## Protein content of adult Drosophila melanogaster indirect flight muscle [1-565 of 2826]

Indirect flight muscles were dissected from the thoraces of adult fruit flies and analysed by TMT-labelled mass spectrometry. These are fibrillar, stretch-activated muscles that beat the wings at high frequency and are packed with mitochondria arranged in parallel between the myofibrils. The study compared them with jump and leg muscles, which have a tubular contractile type.

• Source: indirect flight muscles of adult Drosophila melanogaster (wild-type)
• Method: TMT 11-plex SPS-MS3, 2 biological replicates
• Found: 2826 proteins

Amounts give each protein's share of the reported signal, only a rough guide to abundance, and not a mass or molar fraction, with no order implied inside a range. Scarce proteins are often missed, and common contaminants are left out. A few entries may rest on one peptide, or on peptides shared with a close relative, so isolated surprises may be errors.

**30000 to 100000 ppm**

| gene | protein name |
| --- | --- |
| Mhc | Myosin heavy chain, isoform T |
| Strn-Mlck | Stretchin-Mlck, isoform R |

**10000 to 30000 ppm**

| gene | protein name |
| --- | --- |
| Act57B-RA | LD47405p |
| Act5C | Actin 5C, isoform E |
| Act79B | Actin 79B, isoform B |
| Act88F-RA | RH70883p |
| ATPsynbeta | ATP synthase subunit beta |
| bt | Bent, isoform F |
| GlyP | Alpha-1,4 glucan phosphorylase |
| mAcon1 | Aconitate hydratase, mitochondrial |
| sesB | Stress-sensitive B, isoform E |
| sls | Sallimus, isoform P |

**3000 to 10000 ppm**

| symbol | protein name |
| --- | --- |
| Actn | Alpha actinin, isoform G |
| Ald-RI | Fructose-bisphosphate aldolase |
| anon-WO0153538.36 | GM14349p |
| Argk | Arginine kinase, isoform E |
| aru | Ubiquitin-ribosomal protein eS31 fusion protein |
| ATPsyn-beta-RA | ATP synthase subunit beta |
| ATPsynD | ATP synthase subunit d, mitochondrial |
| CG4898-RF | IP16008p |
| CG9485-RB | SD23689p |
| COX5B | RH49324p |
| Cyt-c-p | Cytochrome c proximal, isoform B |
| Cyt-c1 | Cytochrome c1, isoform A |
| D5AEK2 | glycerol-3-phosphate dehydrogenase (NAD(+)) |
| Dlat | dihydrolipoyllysine-residue acetyltransferase |
| Dmel\CG5028 | Isocitrate dehydrogenase (NAD(+)) 3 non-catalytic subunit gamma, isoform D |
| E3 | Dihydrolipoyl dehydrogenase |
| Eno | Enolase, isoform F |
| fln | Flightin, isoform B |
| Gapdh2 | Glyceraldehyde-3-phosphate dehydrogenase |
| Gdh | Glutamate dehydrogenase |
| Gpdh1 | Glycerol-3-phosphate dehydrogenase |
| Gpo1 | Glycerol-3-phosphate dehydrogenase |
| GstS1 | Glutathione S transferase S1, isoform C |
| kdn-RA | Citrate synthase |
| Mdh2 | Malate dehydrogenase, mitochondrial |
| Mitofilin | MICOS complex subunit MIC60 |
| Mpcp1 | Phosphate carrier protein, mitochondrial |
| Msp300 | Muscle-specific protein 300 kDa, isoform B |
| Nc73EF | Neural conserved at 73EF, isoform I |
| ND75 | RE66734p |
| Obsc | GH20492p |
| Oscp | Oligomycin sensitivity conferral protein |
| PCB | Pyruvate carboxylase |
| Pfk-RB | ATP-dependent 6-phosphofructokinase |
| Pfk-RC | ATP-dependent 6-phosphofructokinase |
| Pgk | Phosphoglycerate kinase |
| porin | Porin, isoform D |
| Q6NNE3 | RH35841p |
| RpL40 | Ubiquitin-ribosomal protein eL40 fusion protein |
| RyR | Ryanodine receptor, isoform F |
| ScsbetaA | Succinate--CoA ligase |
| Tm1 | Uncharacterized protein |
| Tm2 | Tropomyosin 2, isoform E |
| Tm2-RC | FI17819p1 |
| UGP | UTP--glucose-1-phosphate uridylyltransferase |
| up | Upheld, isoform P |
| up-RG | LP21606p |
| UQCR-C1 | Mitochondrial-processing peptidase subunit beta |
| UQCR-C2 | AT02348p |
| wupA | Troponin I |
| Zasp52 | Z band alternatively spliced PDZ-motif protein 52, isoform Q |

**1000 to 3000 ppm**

| gene name | protein |
| --- | --- |
| 14-3-3zeta | 14-3-3zeta, isoform K |
| Acsl | Acyl-CoA synthetase long-chain, isoform C |
| Adh | Alcohol dehydrogenase |
| Afg3l2 | AFG3 like matrix AAA peptidase subunit 2, isoform A |
| AGBE | 1,4-Alpha-Glucan branching enzyme |
| Alat | alanine transaminase |
| alpha-Spec | Alpha spectrin, isoform B |
| Atpalpha-RA | Sodium/potassium-transporting ATPase subunit alpha |
| ATPsynbetaL | ATP synthase subunit beta |
| ATPsyndelta | ATP synthase, delta subunit, isoform A |
| beta-Spec | Spectrin beta chain |
| bor | Cytoplasmic protein 89BC |
| bsf | Bicoid mRNA stability factor |
| C7LA94 | FI05241p |
| CG10236-RA | Laminin A chain |
| CG11779 | Mitochondrial import inner membrane translocase subunit TIM44 |
| CG17323-RA | UDP-glucuronosyltransferase |
| CG3192-RB | RE31024p |
| CG32355 | Uncharacterized protein, isoform G |
| CG4692-RB | FI07616p |
| CG6020-RA | NADH dehydrogenase [ubiquinone] 1 alpha subcomplex subunit 9, mitochondrial |
| CG6255 | Succinate--CoA ligase |
| CG6904-RA | Glycogen [starch] synthase |
| CG7461-RB | RH10980p |
| CG7834 | GH14462p |
| Chchd3 | Coiled-coil-helix-coiled-coil-helix domain containing 3 |
| cora | Coracle, isoform G |
| COX2 | Cytochrome c oxidase subunit 2 |
| COX4 | Cytochrome c oxidase subunit 4, isoform A |
| COX5A | Cytochrome c oxidase subunit 5A, isoform C |
| COX6B | Cytochrome c oxidase subunit |
| cype | Cyclope, isoform A |
| CYTB | Cytochrome b |
| Dlst | Dihydrolipoyllysine-residue succinyltransferase component of 2-oxoglutarate dehydrogenase complex, mitochondrial |
| Dmel\CG1674 | CG1674, isoform L |
| Dmel\CG8475 | Phosphorylase b kinase regulatory subunit |
| Dmel\CG9399 | Mitochondrial pyruvate carrier |
| Fum1 | fumarate hydratase |
| Gs2 | Glutamine synthetase |
| Hex-A | Phosphotransferase |
| Hsc70-1-RA | AT29089p |
| Hsc70-4 | Heat shock protein cognate 4, isoform G |
| Hsc70-5 | Heat shock protein cognate 5, isoform B |
| Hsp83 | Heat shock protein 83, isoform B |
| Idh3b | Isocitric dehydrogenase subunit beta |
| l(2)01289 | Lethal (2) 01289, isoform F |
| l(2)37Cc | Lethal (2) 37Cc, isoform D |
| lincRNA.473 | Uncharacterized protein, isoform L |
| mAcon2 | Aconitate hydratase, mitochondrial |
| mEFTu1 | Elongation factor Tu |
| Men-b | Malic enzyme |
| Mf | Mf5 protein |
| Mlp60A | Muscle LIM protein at 60A, isoform B |
| Mtpalpha | Mitochondrial trifunctional protein alpha subunit, isoform B |
| ND-13A | NADH dehydrogenase [ubiquinone] iron-sulfur protein 6, mitochondrial |
| ND-13B | NADH dehydrogenase (Ubiquinone) 13 kDa B subunit |
| ND-23 | NADH dehydrogenase (ubiquinone) 23 kDa subunit |
| ND-24 | NADH dehydrogenase (Ubiquinone) 24 kDa subunit, isoform A |
| ND-30 | NADH dehydrogenase [ubiquinone] iron-sulfur protein 3, mitochondrial |
| ND-42 | NADH dehydrogenase [ubiquinone] 1 alpha subcomplex subunit 10, mitochondrial |
| ND-49 | Complex I-49kD |
| ND-51 | NADH dehydrogenase [ubiquinone] flavoprotein 1, mitochondrial |
| ND-AGGG | GEO11417p1 |
| ND-B14.5A | EG:152A3.7 protein |
| ND-B16.6 | NADH dehydrogenase (Ubiquinone) B16.6 subunit, isoform A |
| ND-B17 | GM23292p |
| ND-B17.2 | NADH dehydrogenase [ubiquinone] 1 alpha subcomplex subunit 12 |
| ND-B22 | NADH dehydrogenase [ubiquinone] 1 beta subcomplex subunit 9 |
| ND-MLRQ | GEO09626p1 |
| ND-PDSW | CG8844 protein |
| ND-SGDH | NADH dehydrogenase (Ubiquinone) SGDH subunit, isoform A |
| Opa1 | Optic atrophy 1, isoform C |
| P5CDh1 | Multifunctional fusion protein |
| Pdha | Pyruvate dehydrogenase E1 component subunit alpha |
| Pdhb | Pyruvate dehydrogenase E1 component subunit beta, mitochondrial |
| Pglym78 | Phosphoglycerate mutase |
| Phb2 | Prohibitin 2, isoform E |
| PMCA | Calcium-transporting ATPase |
| Prm | FI03688p |
| Prx3 | Thioredoxin-dependent peroxide reductase, mitochondrial |
| Prx5 | Peroxiredoxin-5 |
| Q29QY4 | Alcohol dehydrogenase |
| Q8SXW2 | NADH dehydrogenase [ubiquinone] 1 alpha subcomplex subunit 1 |
| roh | Reduction of Rh1, isoform A |
| slgA | Proline dehydrogenase |
| Sod2 | Superoxide dismutase |
| tpi | Triosephosphate isomerase |
| TpnC4 | RH03361p |
| Treh | Trehalase |
| trol | Terribly reduced optic lobes, isoform AF |
| Ubi-p63E | D.melanogaster ubiquitin |
| UQCR-14 | Cytochrome b-c1 complex subunit 7 |
| UQCR-Q | Cytochrome b-c1 complex subunit 8 |
| wupA-RA | Troponin I |
| wupA-RB | Troponin I |
| Zasp67 | Z band alternatively spliced PDZ-motif protein 67, isoform E |

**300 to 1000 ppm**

| symbol | protein |
| --- | --- |
| 10737 | Uncharacterized protein, isoform O |
| 14-3-3epsilon-RD | AT09839p |
| 150697_at | Uncharacterized protein, isoform A |
| A0A0U3SHB6 | Carboxylic ester hydrolase |
| A0A1B2AJ92 | MICOS complex subunit MIC13 |
| A0A1B2AJQ1 | GEO13363p1 |
| Aats-ala-RB | Alanine--tRNA ligase |
| Aats-glupro-RB | FI18146p1 |
| Acaa | HL08109p |
| Acat1 | Acetyl-CoA acetyltransferase 1, isoform A |
| Ahcy | Adenosylhomocysteinase |
| AIF | Apoptosis inducing factor, isoform C |
| Ak1 | Adenylate kinase 1 |
| Aldh | Aldehyde dehydrogenase |
| AMPdeam | AMP deaminase |
| Amph | Amphiphysin, isoform B |
| Ank | Ankyrin, isoform B |
| anon-WO0172774.89 | Uncharacterized protein, isoform A |
| AnxB9 | Annexin |
| AOX3 | Aldehyde oxidase 3, isoform A |
| Apoltp | Apolipoprotein lipid transfer particle |
| Ar1 | Aldo-keto reductase 1B |
| Arc42 | Short-chain specific acyl-CoA dehydrogenase, mitochondrial |
| ATP8 | ATPase 8 |
| ATPsynC | ATP synthase, subunit C, isoform A |
| ATPsynCF6 | ATP synthase-coupling factor 6, mitochondrial |
| ATPsynE | 9 kD basic protein |
| ATPsynG | ATP synthase, subunit G, isoform A |
| awd | Nucleoside diphosphate kinase |
| b | Black, isoform C |
| BcDNA:GH10614 | IP10737p |
| BcDNA:RH19933 | Uncharacterized protein, isoform M |
| BEST:GH12586 | IP01061p |
| beta-Spec-RA | GH22816p1 |
| betaTub56D | Tubulin beta chain |
| betaTub97EF | Tubulin beta chain |
| blp | Black pearl, isoform B |
| Bsg | Basigin, isoform G |
| C7LA95 | FI05817p |
| Cam-RB | AT15141p |
| CanA-14F | Serine/threonine-protein phosphatase |
| CAP | CAP, isoform Q |
| capt | Adenylyl cyclase-associated protein |
| Cchl | Cytochrome c heme lyase |
| CCT1 | Chaperonin containing TCP1 subunit 1, isoform B |
| CCT2 | Chaperonin containing TCP1 subunit 2 |
| CCT3 | T-complex protein 1 subunit gamma |
| CCT6 | Chaperonin containing TCP1 subunit 6 |
| CCT7 | T-complex protein 1 subunit eta |
| CCT8 | Chaperonin containing TCP1 subunit 8 |
| CG10340 | GM04207p |
| CG10724-RB | Actin-interacting protein 1 |
| CG10737 | GM13116p |
| CG12262 | Medium-chain specific acyl-CoA dehydrogenase, mitochondrial |
| CG1354-RA | Obg-like ATPase 1 |
| CG13774 | Uncharacterized protein, isoform B |
| CG1633 | CG1633 |
| CG17041 | IP18102p |
| CG17273-RA | Adenylosuccinate synthetase |
| CG3364 | GH17623p |
| CG3683-RA | FI02880p |
| CG5261 | CG5261 |
| CG5355 | Prolyl endopeptidase |
| CG5618 | dipeptidyl-peptidase III |
| CG6459 | CG6459 protein |
| CG6767 | RH41633p |
| CG7639 | LD18146p |
| CG8446-RE | FI15274p1 |
| CG8768 | CG8768 protein |
| CG9901 | Actin-related protein 2 |
| Chc | Clathrin heavy chain |
| clu | Protein clueless |
| Coa7 | Uncharacterized protein, isoform C |
| Cont-RA | RT02589p |
| Coq8 | Coenzyme Q8 |
| cora-RE | Moesin/ezrin/radixin homolog 1 |
| COX7AL2 | Cytochrome c oxidase subunit 7A-like 2, isoform A |
| Cpr | NADPH--cytochrome P450 reductase |
| CPT2 | Carnitine palmitoyltransferase 2 |
| CRAT | Carnitine O-Acetyl-Transferase, isoform B |
| CRMP | Dihydropyrimidinase mutant supA4 |
| Cyp1 | Peptidyl-prolyl cis-trans isomerase |
| Dhc64C | Dynein heavy chain 64C, isoform G |
| dlg1 | Discs large 1, isoform R |
| Dmel\CG10802 | Uncharacterized protein, isoform B |
| Dmel\CG11267 | 10 kDa heat shock protein, mitochondrial |
| Dmel\CG11474 | Sugar phosphate phosphatase |
| Dmel\CG11771 | LD37516p |
| Dmel\CG11835 | Transcription factor BTF3 |
| Dmel\CG11980 | RE51612p |
| Dmel\CG13220 | GEO09659p1 |
| Dmel\CG13850 | GH07286p |
| Dmel\CG17230 | GH24095p |
| Dmel\CG1774 | GH08048p |
| Dmel\CG18135 | Uncharacterized protein, isoform C |
| Dmel\CG30373 | GEO08456p1 |
| Dmel\CG3107 | Presequence protease, mitochondrial |
| Dmel\CG3609 | Trans-1,2-dihydrobenzene-1,2-diol dehydrogenase |
| Dmel\CG3961 | Long-chain-fatty-acid--CoA ligase |
| Dmel\CG42780 | Uncharacterized protein, isoform B |
| Dmel\CG43346 | LD39232p2 |
| Dmel\CG4538 | Caseinolytic protease chaperone subunit, isoform C |
| Dmel\CG4598 | Enoyl-CoA delta isomerase 1, mitochondrial |
| Dmel\CG5355 | Prolyl endopeptidase |
| Dmel\CG5903 | MICOS complex subunit |
| Dmel\CG6180 | GH25425p |
| Dmel\CG7766 | Phosphorylase b kinase regulatory subunit |
| Dmel\CG8128 | FI03680p |
| Dmel\CG8613 | RE10908p |
| Dmel\CG8778 | SD19268p |
| Dmel\CG8993 | GEO01508p1 |
| Dmel\CG9231 | Uncharacterized protein, isoform B |
| Dmel\CG9512 | GH11762p |
| Dmel\CG9577 | Delta(3,5)-Delta(2,4)-dienoyl-CoA isomerase, mitochondrial |
| Echs1 | Probable enoyl-CoA hydratase, mitochondrial |
| eEF1alpha1 | GM14559p |
| eEF1alpha2 | Elongation factor 1-alpha |
| eEF1gamma | Elongation factor 1-gamma |
| EG:152A3.3 | EG:152A3.3 protein |
| Egm | Complex I assembly factor Egm, mitochondrial |
| eIF-4a-RD | Eukaryotic initiation factor 4A |
| eIF3c | Eukaryotic translation initiation factor 3 subunit C |
| eIF4G1 | Eukaryotic translation initiation factor 4G1, isoform B |
| Est-6 | Carboxylic ester hydrolase |
| Etf-QO | Electron transfer flavoprotein-ubiquinone oxidoreductase, isoform A |
| FASN1 | Fatty acid synthase 1, isoform A |
| FBgn 33734 | LD23856p |
| futsch | Futsch, isoform F |
| Gbs-76A | Glycogen binding subunit 76A, isoform B |
| Gdi | Rab GDP dissociation inhibitor |
| Glo1 | Glyoxalase 1 |
| Glts | Glutamate synthase [NADH] |
| GlyRS | Glycine--tRNA ligase |
| Got2 | Aspartate aminotransferase |
| Grx1 | Glutaredoxin-2, mitochondrial |
| GstO2 | Glutathione S transferase O2, isoform B |
| Gyg | Glycogenin, isoform E |
| H7BWR6 | Malic enzyme |
| His1:CG33807 | Histone H1 |
| Hml | Hemolectin, isoform B |
| Hsc70Cb | Hsc70Cb, isoform A |
| Hsdl2 | Hydroxysteroid dehydrogenase-like protein 2 |
| Idh | Isocitrate dehydrogenase |
| jp | Junctophilin |
| L2HGDH | L-2-hydroxyglutarate dehydrogenase, mitochondrial |
| Lam | Lamin, isoform B |
| LanB2 | Laminin B2, isoform B |
| LD24471 | LD24471p |
| levy | Levy, isoform A |
| Lmpt | Limpet, isoform J |
| Lon | Lon protease homolog, mitochondrial |
| lost | RH35990p |
| Mal-B2 | alpha-glucosidase |
| Mdh1 | Malate dehydrogenase |
| Mecr | Enoyl-[acyl-carrier-protein] reductase, mitochondrial |
| mEFTu2 | Elongation factor Tu, mitochondrial |
| Men | Malic enzyme |
| Mpcp2 | Phosphate carrier protein, mitochondrial |
| Mppa | Mitochondrial-processing peptidase subunit alpha |
| MRP | Multidrug-Resistance like protein 1, isoform A |
| mRpL12 | GM03767p |
| mRpL46 | Mitochondrial ribosomal protein L46 |
| Mtpbeta | acetyl-CoA C-acyltransferase |
| nad3 | NADH-ubiquinone oxidoreductase chain 3 |
| ND-18 | NADH dehydrogenase [ubiquinone] iron-sulfur protein 4, mitochondrial |
| ND-20 | Probable NADH dehydrogenase [ubiquinone] iron-sulfur protein 7, mitochondrial |
| ND-ACP | Acyl carrier protein |
| ND-B12 | NADH dehydrogenase (Ubiquinone) B12 subunit, isoform A |
| ND-B14 | NADH dehydrogenase (Ubiquinone) B14 subunit, isoform A |
| ND-B14.5B | NADH dehydrogenase [ubiquinone] 1 subunit C2 |
| ND-B14.7 | NADH dehydrogenase (Ubiquinone) B14.7 subunit |
| ND-B15 | NADH dehydrogenase (Ubiquinone) B15 subunit |
| ND-B18 | NADH dehydrogenase [ubiquinone] 1 beta subcomplex subunit 7 |
| NdufV3 | NADH:ubiquinone oxidoreductase subunit V3 |
| NP15.6 | NADH dehydrogenase [ubiquinone] 1 beta subcomplex subunit 11, mitochondrial |
| Nplp2 | GEO09628p1 |
| Nrg | Neuroglian, isoform G |
| nrm | Neuromusculin, isoform A |
| nrv1 | FI04125p |
| Nt5c | FI20020p1 |
| NTPase | NTPase, isoform F |
| Nurf-38-RA | FI20112p1 |
| Pepck2 | Phosphoenolpyruvate carboxykinase [GTP] |
| PHGPx | Glutathione peroxidase |
| PhKgamma | phosphorylase kinase |
| poe | Purity of essence, isoform B |
| Pp2A-29B | Protein phosphatase 2A at 29B, isoform C |
| Prosalpha6 | Proteasome subunit alpha type |
| Psa | Puromycin-sensitive aminopeptidase |
| Ptcd3 | Small ribosomal subunit protein mS39 |
| Q29QN2 | IP08218p |
| Q6BCZ0 | CG7415 |
| Rack1 | Receptor of activated protein kinase C 1, isoform C |
| RFeSP | Cytochrome b-c1 complex subunit Rieske, mitochondrial |
| RFeSP-RA | FI20123p1 |
| rhea | Rhea, isoform B |
| Roe1-RA | GrpE protein homolog |
| RpL13 | 60S ribosomal protein L13 |
| RpL23A | Ribosomal protein L23a |
| RpL3-RA | LP14077p |
| RpL5 | Ribosomal protein L5, isoform G |
| RpL6 | Ribosomal protein L6, isoform A |
| RpL7 | Ribosomal protein L7, isoform B |
| RpL7A | Ribosomal protein L7A, isoform E |
| RpL9 | Ribosomal protein L9, isoform C |
| Rpn1 | 26S proteasome non-ATPase regulatory subunit 2 |
| Rpn2 | 26S proteasome non-ATPase regulatory subunit 1 |
| RpS19a | Ribosomal protein S19a, isoform C |
| RpS2 | Ribosomal protein S2, isoform B |
| RpS3 | Ribosomal protein S3, isoform B |
| RpS4 | 40S ribosomal protein S4 |
| RpS9 | Small ribosomal subunit protein uS4 |
| Rpt1 | 26S proteasome regulatory complex subunit p48B |
| Rpt2 | Regulatory particle triple-A ATPase 2, isoform B |
| Rtnl1 | Reticulon-like protein |
| Sap-r | BcDNA.GH08312 |
| scrib | Scribbled, isoform O |
| ScsbetaG | Succinate--CoA ligase |
| SdhBL | Succinate dehydrogenase [ubiquinone] iron-sulfur subunit, mitochondrial |
| SdhC | RH44771p |
| sgg | Shaggy, isoform J |
| Sh3beta | Sh3beta, isoform D |
| SmydA-2 | SET and MYND domain containing, arthropod-specific, member 2 |
| Sod1 | Superoxide dismutase |
| Spg7 | EG:100G10.7 protein |
| Srlp | LP03547p |
| Ssadh | Succinate-semialdehyde dehydrogenase |
| Stip1 | Stress-induced-phosphoprotein 1 |
| Stoml2 | SD03319p |
| Tctp-RA | IP21842p1 |
| Tep4 | Thioester-containing protein 4, isoform A |
| TER94-RC | AT24528p |
| TFAM | Mitochondrial transcription factor A, isoform B |
| ThrRS | Threonyl-tRNA synthetase, isoform B |
| tmod | FI20012p1 |
| Tom40 | Translocase of outer membrane 40, isoform C |
| TppII | Tripeptidyl-peptidase II, isoform F |
| Trap1 | Heat shock protein 75 kDa, mitochondrial |
| ttm50 | Mitochondrial import inner membrane translocase subunit TIM50 |
| TyrRS | Tyrosine--tRNA ligase |
| tzn | hydroxyacylglutathione hydrolase |
| Uba1 | E1 ubiquitin-activating enzyme |
| Ugt37D1 | FI03416p |
| UQCR-11 | Cytochrome b-c1 complex subunit 6 |
| UQCR-6.4 | GEO11443p1 |
| Uros1 | Uroporphyrinogen-III synthase |
| Vha100-2 | V-type proton ATPase subunit a |
| Vha26 | Vacuolar H[+]-ATPase 26kD subunit, isoform C |
| Vha44 | Vacuolar H[+] ATPase 44kD subunit, isoform F |
| Vha55 | Vacuolar H[+]-ATPase 55kD subunit, isoform C |
| Vha68-1 | Vacuolar H[+] ATPase 68kD subunit 1, isoform B |
| Vha68-2 | H(+)-transporting two-sector ATPase |
| VhaSFD | V-type proton ATPase subunit H |
| vig | LD07162p |
| Vinc | Vinculin, isoform B |
| vkg | Viking, isoform A |
| wal | Walrus, isoform A |
| YME1L | ATP-dependent zinc metalloprotease YME1L |
| Yp2 | Yolk protein 2, isoform B |
| Zasp66 | Z band alternatively spliced PDZ-motif protein 66, isoform M |

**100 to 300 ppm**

| gene | name |
| --- | --- |
| A0A1B2AIW6 | GEO09622p1 |
| A0A1B2AKF1 | GEO09347p1 |
| A0A1B2AKQ4 | GEO10457p1 |
| ABCB7-RB | Iron-sulfur clusters transporter ABCB7, mitochondrial |
| ACAT | Acetyl-CoA acetyltransferase 2 |
| Acbp5 | Acyl-CoA binding protein 5 |
| ALiX | ALG-2 interacting protein X |
| AP-1-2beta | AP complex subunit beta |
| Ar5 | LD24679p |
| Aralar | Electrogenic aspartate/glutamate antiporter Aralar, mitochondrial |
| AspRS | Aspartyl-tRNA synthetase, isoform A |
| asrij | Asrij, isoform B |
| B5RIN5 | Acyl-coenzyme A oxidase |
| BcDNA:RE33866 | ATP synthase F1 subunit epsilon |
| BcDNA:RH62365 | acylphosphatase |
| bcn92 | Bcn92-RA |
| betaTub60D | Tubulin beta chain |
| Ca-alpha1D | Voltage-dependent L-type calcium channel subunit alpha |
| CaMKII | Calcium/calmodulin-dependent protein kinase II, isoform E |
| CanA1 | Serine/threonine-protein phosphatase |
| CCT4 | T-complex protein 1 subunit delta |
| CCT5 | T-complex protein 1 subunit epsilon |
| CG30491;CG30495 | NADP-retinol dehydrogenase |
| CG32026-RA | Probable isocitrate dehydrogenase [NAD] subunit alpha, mitochondrial |
| cl | Clot protein |
| Cndp2 | Carnosine dipeptidase 2, isoform A |
| Coprox | Coproporphyrinogen oxidase, isoform B |
| coro | Coronin |
| Cox17 | Cytochrome c oxidase copper chaperone |
| CSN7-RA | FI20803p1 |
| CT16187 | 3-hydroxyisobutyryl-CoA hydrolase, mitochondrial |
| cv-d | Crossveinless d |
| Dip-B | Dipeptidase B, isoform A |
| Dmel\CG10576 | Uncharacterized protein, isoform A |
| Dmel\CG1236 | Glyoxylate reductase/hydroxypyruvate reductase |
| Dmel\CG1440 | Bleomycin hydrolase |
| Dmel\CG14964 | Myomesin and myosin binding protein |
| Dmel\CG1532 | Uncharacterized protein, isoform A |
| Dmel\CG1635 | LD44914p |
| Dmel\CG1907 | Mitochondrial 2-oxoglutarate/malate carrier protein |
| Dmel\CG2010 | F-box involved in polyQ pathogenesis, isoform A |
| Dmel\CG2818 | LD22655p |
| Dmel\CG30382 | Proteasome subunit alpha type |
| Dmel\CG34338 | Uncharacterized protein |
| Dmel\CG5131 | Mitochondrial inner membrane protease ATP23 |
| Dmel\CG5377 | FI07666p |
| Dmel\CG6028 | GH23390p |
| Dmel\CG8187 | LD35843p |
| Dmel\CG9775 | RE74585p |
| Doa | Darkener of apricot, isoform R |
| Dp1 | Dodeca-satellite-binding protein 1, isoform A |
| Droj2 | DnaJ-like-2, isoform A |
| Drp1 | Dynamin related protein 1, isoform A |
| eIF2alpha | Eukaryotic translation initiation factor 2 subunit alpha, isoform B |
| eIF2gamma | Eukaryotic translation initiation factor 2 subunit gamma, isoform D |
| eIF3b | Eukaryotic translation initiation factor 3 subunit B |
| Eip55E | Eip55E, isoform A |
| ens | Ensconsin, isoform K |
| fabp | SD12036p |
| FAMeT | Farnesoic acid O-methyl transferase domain-containing protein |
| Fkbp59 | Peptidylprolyl isomerase |
| Fum3 | fumarate hydratase |
| Gale | UDP-galactose 4'-epimerase, isoform B |
| Gel | Gelsolin, isoform J |
| Got1 | AT16867p |
| grsm | GH27579p |
| Grx3 | LD40224p |
| GstT1 | Glutathione S transferase T1 |
| HDC00511 | HDC00511 |
| HIP-R | Hsc/Hsp70-interacting protein related, isoform B |
| His2Av | Histone H2A |
| His4r | Histone H4 |
| Hsp70Ba-RA | LP11008p |
| JYalpha | Sodium/potassium-transporting ATPase subunit alpha |
| kl-3 | Male fertility factor kl3 |
| Kyat | FI04487p |
| l(2)k09913 | Lethal (2) k09913, isoform D |
| l(2)tid | Lethal (2) tumorous imaginal discs, isoform D |
| l(2)tid-RB | DnaJ homolog l(2)tid, mitochondrial |
| LManII | Alpha-mannosidase |
| LUBEL | E3 ubiquitin-protein ligase lubel |
| Mal-A5 | alpha-glucosidase |
| Met75Cb-RA | GH08412p |
| mIF2 | RE37995p |
| Minos1b | MICOS complex subunit MIC10 |
| mRpS22 | GH07821p |
| mRpS29 | Small ribosomal subunit protein mS29 |
| mRpS31 | Mitochondrial ribosomal protein S31 |
| mRpS35 | LD06441p |
| mRpS9 | Mitochondrial ribosomal protein S9 |
| mst | Misato, isoform B |
| Mtap | S-methyl-5'-thioadenosine phosphorylase |
| mys | Integrin beta |
| Naprt | Uncharacterized protein, isoform H |
| ND-15 | NADH dehydrogenase (Ubiquinone) 15 kDa subunit, isoform H |
| ND-B8 | NADH dehydrogenase [ubiquinone] 1 alpha subcomplex subunit 2 |
| NdufA3 | NADH dehydrogenase [ubiquinone] 1 alpha subcomplex subunit 3 |
| NdufAF3 | NADH dehydrogenase [ubiquinone] 1 alpha subcomplex assembly factor 3 |
| Neb-cGP | Neb-cGP, isoform A |
| nst | Phosphoacetylglucosamine mutase |
| NUAK | Nuak family kinase, isoform E |
| Or42b | Odorant receptor |
| Past1 | AT21416p |
| Pcif1 | SD08128p |
| Pdpr | RE39339p |
| Pebp1 | LP12095p |
| Pep | Protein on ecdysone puffs, isoform D |
| pepCG10602 | Leukotriene A(4) hydrolase |
| Pex19 | Peroxin 19, isoform A |
| pix | Protein Pixie |
| PNPase | polyribonucleotide nucleotidyltransferase |
| POLDIP2 | GH11824p |
| Ppox | Protoporphyrinogen oxidase |
| ps | RNA-binding protein Pasilla |
| Q7M3K1 | Tubulin beta-1 chain |
| Rab1 | FI01544p |
| Ran | GTP-binding nuclear protein |
| rin | AT27578p |
| Rm62 | Rm62, isoform H |
| Rop | Ras opposite, isoform B |
| RpL17 | Ribosomal protein L17, isoform E |
| RpLP0 | 60S acidic ribosomal protein P0 |
| Rpn3 | Regulatory particle non-ATPase 3, isoform B |
| RpS13 | Small ribosomal subunit protein uS15 |
| RpS16 | Small ribosomal subunit protein uS9 |
| RpS18-RB | FI09342p |
| RpS6-RB | TA01224p |
| Rpt3 | 26S proteasome regulatory complex subunit p48A |
| Rpt4 | Regulatory particle triple-A ATPase 4 |
| Rpt5 | 26S proteasome regulatory complex subunit p50 |
| sals | Sarcomere length short, isoform B |
| sgll | Sugarlethal, isoform B |
| shrb | Charged multivesicular body protein 4 |
| SkpA | GEO01111p1 |
| Spn55B | SD11922p |
| Su(P) | Su(P) protein |
| Syp | Syncrip, isoform J |
| thw | Thawb |
| Tkt | transketolase |
| Tom70 | FI03495p |
| Uev1A | RH13862p |
| Updo | Uroporphyrinogen decarboxylase |
| vib | SD01527p |
| Vps4 | vesicle-fusing ATPase |
| zip | Zipper, isoform F |
| Zmynd8 | MYND-type zinc finger-containing chromatin reader Zmynd8 |

Besides myosin heavy chain and the flight-muscle actin Act88F, the most abundant proteins include ATP synthase beta, aconitase, the ADP/ATP carrier Stress-sensitive B and the phosphate carrier. The glycerol-3-phosphate dehydrogenases, cytosolic Gpdh1 and mitochondrial Gpo1, rank highly, consistent with the glycerol-3-phosphate shuttle that supports aerobic glycolysis in insect flight muscle.